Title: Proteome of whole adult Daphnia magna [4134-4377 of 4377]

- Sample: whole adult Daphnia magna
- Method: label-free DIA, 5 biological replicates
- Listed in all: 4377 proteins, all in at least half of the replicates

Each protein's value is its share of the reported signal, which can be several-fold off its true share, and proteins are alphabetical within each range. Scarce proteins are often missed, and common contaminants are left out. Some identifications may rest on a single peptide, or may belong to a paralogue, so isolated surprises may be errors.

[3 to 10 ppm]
- APZ42_000639 (Caspase family p20 domain-containing protein)
- APZ42_000777 (Bumetanide-sensitive sodium--chloride cotransporter)
- APZ42_001039 (Uncharacterized protein)
- APZ42_001089 (AP-3 complex subunit mu-1)
- APZ42_001718 (Peptidase S1 domain-containing protein)
- APZ42_001788 (Uncharacterized protein)
- APZ42_002037 (Putative Vitellogenin receptor)
- APZ42_003727 (Uncharacterized protein)
- APZ42_004688 (Cytochrome p450)
- APZ42_005704 (DNA topoisomerase)
- APZ42_007997 (Uncharacterized protein)
- APZ42_008353 (Putative Cuticular protein)
- APZ42_010253 (Protein kinase domain-containing protein)
- APZ42_010776 (AIG1-type G domain-containing protein)
- APZ42_010975 (WD repeat-containing protein 7)
- APZ42_010999 (Transcription initiation factor IIE subunit alpha)
- APZ42_011078 (Seryl-tRNA synthetase)
- APZ42_011277 (Prominin protein)
- APZ42_011346 (Macrophage erythroblast attacher)
- APZ42_011517 (Parafibromin)
- APZ42_011572 (Large ribosomal subunit protein mL38)
- APZ42_011913 (Transmembrane protein)
- APZ42_012054 (Uncharacterized protein)
- APZ42_012155 (FGFR1 oncogene partner 2)
- APZ42_012163 (Putative BTB/POZ domain-containing protein KCTD16)
- APZ42_012237 (WD40 repeat-containing protein SMU1)
- APZ42_012472 (Leucine-rich repeat-containing protein)
- APZ42_012601 (Uncharacterized protein)
- APZ42_013191 (Guanine nucleotide exchange factor MSS4)
- APZ42_013334 (Fatty-acid amide hydrolase 2)
- APZ42_013554 (Putative Strawberry notch)
- APZ42_013599 (Ubiquitin carboxyl-terminal hydrolase)
- APZ42_013898 (Alpha-and gamma-adaptin-binding protein p34)
- APZ42_013952 (RUS1 family protein)
- APZ42_013996 (Associating with the carboxyl-terminal domain of ezrin)
- APZ42_014242 (Alpha/beta hydrolase domain-containing protein)
- APZ42_014628 (ABC transporter)
- APZ42_014765 (NADH dehydrogenase [ubiquinone] 1 alpha subcomplex assembly factor 5)
- APZ42_014880 (Tetratricopeptide repeat protein)
- APZ42_015195 (Phospholipase DDHD2)
- APZ42_015385 (Synapsin)
- APZ42_015468 (Putative Integrin alpha-ps)
- APZ42_015623 (Diacylglycerol kinase)
- APZ42_015629 (NADH dehydrogenase [ubiquinone] 1 alpha subcomplex assembly factor 3)
- APZ42_015897 (Thioredoxin-related transmembrane protein 2)
- APZ42_015928 (Putative Ribosome biogenesis protein bms1)
- APZ42_015931 (ARF-GAP with coiled-coil)
- APZ42_015953 (Isopentenyl-diphosphate Delta-isomerase)
- APZ42_016094 (Non-specific serine/threonine protein kinase)
- APZ42_016113 (Serine threonine-protein kinase)
- APZ42_016447 (Insulin receptor substrate 1)
- APZ42_016451 (2-arachidonoylglycerol hydrolase ABHD12)
- APZ42_016484 (Cullin-3)
- APZ42_016625 (G protein-coupled receptor kinase)
- APZ42_016753 (Something that sticks-like glue)
- APZ42_017598 (HEAT repeat-containing protein 5B)
- APZ42_017603 (AT-rich interactive domain-containing protein 1A)
- APZ42_017612 (RBR-type E3 ubiquitin transferase)
- APZ42_017735 (Polynucleotide phosphorylase 1)
- APZ42_017874 (4a-hydroxytetrahydrobiopterin dehydratase)
- APZ42_017918 (Kinesin-like protein)
- APZ42_017969 (Cyclin-dependent kinases regulatory subunit)
- APZ42_018036 (Cytochrome P450 4B1)
- APZ42_018070 (Interferon-stimulated 20 kDa exonuclease 2-like protein)
- APZ42_018075 (Gamma-glutamyltransferase 7)
- APZ42_018234 (Metastasis suppressor protein)
- APZ42_018396 (Exocyst complex component 5)
- APZ42_018405 (Thiamine pyrophosphokinase)
- APZ42_018760 (Uncharacterized protein)
- APZ42_019010 (Mitochondrial intermediate peptidase)
- APZ42_019081 (Endonuclease)
- APZ42_019227 (Putative Serine Protease nudel)
- APZ42_019395 (Vacuolar protein sorting-associated protein 11 homolog)
- APZ42_019495 (DRBM domain-containing protein)
- APZ42_019523 (Polyglutamine tract-binding protein 1)
- APZ42_019606 (Calsyntenin-1)
- APZ42_019783 (Protein-lysine N-methyltransferase APZ42_019783)
- APZ42_019822 (Pseudouridine-metabolizing bifunctional protein)
- APZ42_019952 (Serine/threonine-protein kinase tousled 1)
- APZ42_020003 (CUB domain-containing protein)
- APZ42_020115 (Rab5 GDP/GTP exchange factor)
- APZ42_020171 (Phosphoinositide phospholipase C)
- APZ42_020446 (KIAA2013)
- APZ42_020460 (Ras-related protein Rab-21)
- APZ42_020463 (Glutamyl-tRNA synthetase)
- APZ42_020470 (Ferredoxin 2)
- APZ42_020545 (RBR-type E3 ubiquitin transferase)
- APZ42_020744 (MYND-type domain-containing protein)
- APZ42_020961 (Protein unzipped)
- APZ42_021048 (Brain chitinase and chia)
- APZ42_021050 (Methylmalonic aciduria type A protein, mitochondrial)
- APZ42_021099 (Polyhydroxybutyrate depolymerase)
- APZ42_021271 (PEST proteolytic signal-containing nuclear protein)
- APZ42_021411 (Putative Actin-binding Rho-activating protein)
- APZ42_021541 (HIG1 domain family member 1C)
- APZ42_021558 (Endonuclease/exonuclease/phosphatase family domain-containing protein)
- APZ42_021735 (Solute carrier family 35 member B1)
- APZ42_021845 (Protein RFT1 homolog)
- APZ42_022290 (WD repeat-containing protein 74)
- APZ42_022382 (5'-nucleotidase domain-containing protein 4)
- APZ42_022458 (Hydroxyacid oxidase 1)
- APZ42_022521 (Guanine nucleotide-binding protein G(F) subunit alpha)
- APZ42_022906 (Inositol 1,4,5-trisphosphate receptor)
- APZ42_023708 (Protein tweety homolog)
- APZ42_023827 (Ribosomal biogenesis protein LAS1L)
- APZ42_023917 (Copine-7)
- APZ42_024057 (Tudor domain-containing protein)
- APZ42_024217 (Protein kinase domain-containing protein)
- APZ42_024365 (Putative RNA pseudouridylate synthase domain-containing protein 2)
- APZ42_024495 (RNA helicase)
- APZ42_024658 (mRNA-decapping enzyme 2)
- APZ42_024852 (Uncharacterized protein)
- APZ42_025704 (Protein SDA1)
- APZ42_025788 (GTPase-activating protein and VPS9 domain-containing protein 1)
- APZ42_025847 (Uncharacterized protein)
- APZ42_026059 (KRR-R motif-containing protein 1)
- APZ42_026286 (GDP-fucose protein O-fucosyltransferase 1)
- APZ42_026377 (Cardinal)
- APZ42_026637 (Retinol dehydrogenase 13)
- APZ42_026853 (WD and tetratricopeptide repeats protein)
- APZ42_027009 (Putative Sn1-specific diacylglycerol lipase beta)
- APZ42_027197 (La ribonucleoprotein domain family member 7)
- APZ42_027198 (UDP-glucuronate decarboxylase)
- APZ42_027379 (Transcription initiation factor TFIID subunit)
- APZ42_027434 (OTU domain-containing protein)
- APZ42_027476 (Putative Blistery)
- APZ42_028117 (Protein CASP)
- APZ42_028165 (Inverted formin-2)
- APZ42_028238 (PRP4 pre-mRNA-processing factor 4 homolog)
- APZ42_028248 (RNA-binding protein Luc7 1)
- APZ42_028576 (Glucose-6-phosphate 1-epimerase)
- APZ42_028593 (Serine threonine-protein kinase)
- APZ42_028603 (N-acetyltransferase 9 protein)
- APZ42_028684 (Transient receptor potential cation channel protein painless)
- APZ42_028837 (RAB3GAP2_C domain-containing protein)
- APZ42_028882 (DNA ligase)
- APZ42_028983 (ATP-dependent chromatin assembly factor large subunit)
- APZ42_029019 (Myosin-XVIIIa-like protein)
- APZ42_029094 (Uncharacterized protein)
- APZ42_029341 (WD repeat-containing protein)
- APZ42_030114 (Ena/VASP-like protein)
- APZ42_030162 (Choline/ethanolaminephosphotransferase 1)
- APZ42_030719 (Putative LETM1 and EF-hand domain-containing protein anon-60Da)
- APZ42_030749 (RING-type E3 ubiquitin transferase)
- APZ42_030844 (Non-specific serine/threonine protein kinase)
- APZ42_030950 (Amontillado)
- APZ42_030991 (Complex III assembly factor LYRM7)
- APZ42_031264 (30S ribosomal protein S11)
- APZ42_031506 (Uncharacterized protein)
- APZ42_031534 (PTB domain-containing adapter protein ced-6)
- APZ42_031548 (Transporter)
- APZ42_031645 (Polypeptide N-acetylgalactosaminyltransferase 9)
- APZ42_032311 (Sulfotransferase 4A1)
- APZ42_032317 (Cuticular protein)
- APZ42_032320 (MIP18 family protein)
- APZ42_032338 (Ankyrin-2)
- APZ42_032414 (Heterogeneous nuclear ribonucleoprotein L)
- APZ42_032463 (target of rapamycin complex subunit LST8)
- APZ42_032530 (Translation initiation factor IF-3, mitochondrial)
- APZ42_032734 (Rab11 family-interacting protein)
- APZ42_032865 (Integrin beta)
- APZ42_033082 (RZ-type domain-containing protein)
- APZ42_033186 (Endophilin-A)
- APZ42_033196 (Probable lysine-specific histone demethylase 1)
- APZ42_033375 (SWI/SNF-related matrix-associated actin-dependent regulator of chromatin subfamily D member)
- APZ42_033656 (Sorting nexin-30)
- APZ42_033658 (Serine/threonine-protein kinase RIO1)
- APZ42_033770 (Putative Coilin/sw)
- APZ42_034100 (Wiskott-Aldrich Syndrome family protein member)
- APZ42_034125 (A-kinase anchor protein 1, mitochondrial)
- APZ42_034135 (RING-type E3 ubiquitin transferase)
- APZ42_034378 (Transducin beta protein 3)
- APZ42_034442 (Ganglioside-induced differentiation-associated protein 2)
- APZ42_034447 (MFS-type transporter C09D4.1-like protein)
- APZ42_034476 (Putative Dis3)
- EOG090X00E0 (EOG090X00E0)
- EOG090X05NC (Sorting nexin)
- EOG090X05ZS (EOG090X05ZS)
- EOG090X06BA (Ankyrin repeat and MYND domain-containing protein)
- EOG090X08VX (F-actin-capping protein subunit alpha)
- EOG090X0APF (AN1-type zinc finger protein 2B)
- EOG090X0ASS (Zinc finger protein-like 1 homolog)
- EOG090X0BB3 (Autophagy protein 5)
- EOG090X0D9B (EOG090X0D9B)
- EOG090X0HOM (Ubiquitinyl hydrolase 1)
- EOG090X0MNX (28S ribosomal protein S14, mitochondrial)
- MED16 (Mediator of RNA polymerase II transcription subunit 16)

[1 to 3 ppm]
- APZ42_001617 (Purity of essence protein)
- APZ42_001721 (Uncharacterized protein)
- APZ42_001974 (P-type domain-containing protein)
- APZ42_004381 (Tetraspanin)
- APZ42_006555 (Putative ATP-dependent RNA Helicase spindle-E)
- APZ42_007892 (HECT-type E3 ubiquitin transferase)
- APZ42_009443 (Putative Uracil phosphoribosyltransferase)
- APZ42_010919 (GATA-type domain-containing protein)
- APZ42_011436 (Uncharacterized protein)
- APZ42_012184 (Nucleolar protein)
- APZ42_012711 (Protein FAM192A)
- APZ42_013667 (Golgi to ER traffic protein 4)
- APZ42_013701 (Phosphomevalonate kinase)
- APZ42_014777 (MrgBP)
- APZ42_015119 (Leucine-rich repeat, immunoglobulin domain and transmembrane domain-containing 1-like protein)
- APZ42_015703 (Ubiquitin-related modifier 1 homolog)
- APZ42_015839 (Uncharacterized protein)
- APZ42_015887 (Uncharacterized protein)
- APZ42_016301 (Rab GTPase-binding effector protein 1)
- APZ42_016354 (Adhesion G-protein coupled receptor G7)
- APZ42_016508 (F-box domain-containing protein)
- APZ42_017206 (Phosphatidylinositol glycan anchor biosynthesis class U protein)
- APZ42_018367 (Apolipoprotein L3)
- APZ42_019381 (HEAT repeat-containing protein)
- APZ42_019449 (Carnosine N-methyltransferase)
- APZ42_019770 (Low-density lipoprotein receptor)
- APZ42_020029 (C1q domain-containing protein)
- APZ42_020224 (Ribosome production factor 2 homolog)
- APZ42_020320 (Coiled-coil domain-containing protein 25)
- APZ42_020560 (N6-adenosine-methyltransferase 70 kDa subunit)
- APZ42_022378 (tRNA-dihydrouridine synthase 1)
- APZ42_022588 (Copper homeostasis protein cutC homolog)
- APZ42_023239 (Secreted protein)
- APZ42_024073 (39S ribosomal protein L15, mitochondrial)
- APZ42_024856 (Putative UPF0505 protein)
- APZ42_025681 (Tyrosine-protein kinase)
- APZ42_025968 (Voltage-dependent calcium channel subunit alpha-2/Delta-3)
- APZ42_026254 (Inactive caspase-12)
- APZ42_026296 (Kinase)
- APZ42_026535 (Metallothionein B)
- APZ42_026860 (Iodotyrosine deiodinase 1)
- APZ42_027315 (Mitochondrial import inner membrane translocase subunit Tim9)
- APZ42_028036 (RNA helicase)
- APZ42_028581 (DUF4764 domain-containing protein)
- APZ42_029081 (Putative Cuticular protein)
- APZ42_029399 (Synaptic vesicle membrane protein VAT-1)
- APZ42_029903 (Ras-related protein Rab-27A)
- APZ42_030750 (Glycerate kinase)
- APZ42_032600 (28S ribosomal protein S36, mitochondrial)
- APZ42_032860 (Putative Pancreatic lipase-related protein 2)
- APZ42_033086 (Sentrin-specific protease)
- APZ42_033915 (Endonuclease)
- EOG090X05X4 (EOG090X05X4)
- EOG090X07XQ (EOG090X07XQ)
- RXR (Retinoic acid receptor RXR-alpha-A)

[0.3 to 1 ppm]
- APZ42_023630 (tRNA:m(4)X modification enzyme TRM13)
- APZ42_032230 (Protein kinase domain-containing protein)